== N-Methylproline ==

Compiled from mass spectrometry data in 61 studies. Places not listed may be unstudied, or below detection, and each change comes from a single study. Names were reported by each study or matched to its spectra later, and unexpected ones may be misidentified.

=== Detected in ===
- blood plasma (Homo sapiens) | 15 studies
- feces (Homo sapiens) | 7 studies
- blood plasma (Mus musculus) | 7 studies
- blood serum (Homo sapiens) | 4 studies
- cecal contents (Mus musculus) | 4 studies
- blood serum (Mus musculus) | 4 studies
- urine (Homo sapiens) | 3 studies
- feces (Mus musculus) | 2 studies
- colon contents (Mus musculus) | 2 studies
- blood plasma (Rattus norvegicus) | 2 studies
- feces (microbial community with Homo sapiens) | 2 studies
- skeletal muscle (Bos taurus) | 1 study
- MDCK cells (Canis lupus familiaris) | 1 study
- edible part (Capsicum annuum) | 1 study
- latex (Hevea brasiliensis) | 1 study
- blood serum (Homo sapiens with Plasmodium falciparum) | 1 study
- liver (Homo sapiens) | 1 study
- jejunum lumen (Homo sapiens) | 1 study
- thyroid (Homo sapiens) | 1 study
- A549 cells (Homo sapiens) | 1 study
- A549 cells (Homo sapiens with Rickettsia parkeri) | 1 study
- red blood cells (Homo sapiens) | 1 study
- cerebrospinal fluid (Homo sapiens) | 1 study
- clear cell renal cell carcinoma (Homo sapiens) | 1 study
- kidney (Homo sapiens) | 1 study
- lung (Mus musculus) | 1 study
- blood plasma (Mus musculus with Plasmodium chabaudi) | 1 study
- cecum (Mus musculus with Escherichia coli) | 1 study
- cecum (Mus musculus) | 1 study
- liver (Mus musculus) | 1 study
- cultured kidney cells (Mus musculus) | 1 study
- heart (Mus musculus) | 1 study
- colon mucosa (Mus musculus) | 1 study
- stomach contents (Mus musculus) | 1 study
- proximal small intestine contents (Mus musculus) | 1 study
- gastrocnemius muscle (Mus musculus) | 1 study
- portal vein plasma (Mus musculus) | 1 study
- edible part (Ocimum basilicum) | 1 study
- rumen fluid (Ovis aries) | 1 study
- fruit (Phoenix dactylifera) | 1 study
- right ventricle (Rattus norvegicus) | 1 study
- gastrocnemius muscle (Rattus norvegicus) | 1 study
- skeletal muscle (vastus lateralis) (Rattus norvegicus) | 1 study
- heart (Rattus norvegicus) | 1 study
- kidney (Rattus norvegicus) | 1 study
- adrenal gland (Rattus norvegicus) | 1 study
- colon (Rattus norvegicus) | 1 study
- spleen (Rattus norvegicus) | 1 study
- ovary (Rattus norvegicus) | 1 study
- lung (Rattus norvegicus) | 1 study
- small intestine (Rattus norvegicus) | 1 study
- liver (Rattus norvegicus) | 1 study
- brown adipose tissue (Rattus norvegicus) | 1 study
- white adipose tissue (Rattus norvegicus) | 1 study
- vena cava (Rattus norvegicus) | 1 study
- edible part (Solanum tuberosum) | 1 study
- small intestine lumen (microbial community with Homo sapiens) | 1 study
- stool (microbial community with Homo sapiens) | 1 study

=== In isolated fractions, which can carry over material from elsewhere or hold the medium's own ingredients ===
- cultured cells, culture medium (Eggerthella lenta) | 1 study

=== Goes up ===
- cecal contents of male 129S1 mice fed a high-fat diet vs cecal contents of male C57BL/6J mice fed a high-fat diet; 129S1 vs C57BL/6J: 25-fold (n=6)
- cecal contents of male 129S6 mice fed a high-fat diet vs cecal contents of male C57BL/6J mice fed a high-fat diet; 129S6 vs C57BL/6J: 4.6-fold (n=6)
- culture supernatant of Eggerthella lenta in defined EDM1 medium; 10 mM acetate vs 0 mM acetate in AB8n2 cultures at 50 h: 1.9-fold (n=3)
- stool of people with primary Clostridioides difficile infection; week 2 vs week 1 after diagnosis: 4.4-fold (n=46)
- stool of people with primary Clostridioides difficile infection; week 4 vs week 1 after diagnosis: 9.8-fold (n=36)
- feces of adult male C57BL/6 mice; specific pathogen free microbiota vs germ-free: 150-fold (n=6)

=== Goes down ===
- blood plasma of healthy adults with overweight or obesity; high-dose glucagon infusion 71 h vs before infusion: 1.9-fold (n=10)
- blood plasma of healthy adults with overweight or obesity; high-dose glucagon vs placebo, both at 71 h of infusion: 2-fold (n=10)
- blood plasma of healthy adult volunteers; enteral nutrition diet vs omnivore diet, day 5: 2.6-fold (n=9)
- EDTA plasma of adults with moderate to severe ARDS; Day 2 vs Day 0 after enrollment: 1.5-fold (n=130)
- serum of adult male C57BL/6J mice; ozone vs air exposure, both on normal drinking water: 2.4-fold (n=8)
- serum of adult male C57BL/6J mice; antibiotic cocktail vs normal drinking water, both exposed to air: 4.4-fold (n=7)
- cecal content of cefoperazone-treated adult C57BL/6 mice; 24 h after C. difficile challenge vs before challenge: 2.5-fold (n=7)
- luminal contents of the cecum of C57BL/6 mice; amoxicillin vs vehicle: 5.7-fold (n=6)
- luminal contents of the colon of C57BL/6 mice; amoxicillin vs vehicle: 6-fold (n=5)
- stool of healthy adult volunteers; exclusive enteral nutrition diet vs omnivore diet: 4.6-fold (n=10)
- feces of infants and young children; age 2 months vs birth: 4.3-fold (n=40)
- feces of infants and young children; age 6 months vs birth: 3.8-fold (n=40)
- gastrocnemius muscle of aged (78-week-old) male mice; KPC tumor-bearing vs saline control, aged mice: 2.5-fold (n=5)
- gastrocnemius muscle of young (8-week-old) male mice; KPC tumor-bearing vs saline control, young mice: 2-fold (n=5)